VIT_04s0008g04690 – AAA+ ATPase domain-containing protein in Vitis vinifera

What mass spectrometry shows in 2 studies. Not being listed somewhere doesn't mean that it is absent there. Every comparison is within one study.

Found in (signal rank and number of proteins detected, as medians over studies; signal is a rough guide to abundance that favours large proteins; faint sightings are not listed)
leaf petiole (Vitis vinifera with Grapevine red blotch virus)	no. 320 of 4000 (1 study)
leaf petiole	no. 390 of 3900 (1 study)
leaf	no. 680 of 2900 (1 study)
leaf (Vitis vinifera with Grapevine red blotch virus)	no. 720 of 3000 (1 study)
berry mesocarp	no. 590 of 1400 (1 study)
young leaf	no. 1100 of 2400 (1 study)
young leaf (Vitis vinifera with Grapevine red blotch virus)	no. 1100 of 2400 (1 study)

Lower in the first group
berry mesocarp of Niagara Rosada grapevine | post-veraison vs pre-veraison | 1.7x (n=3)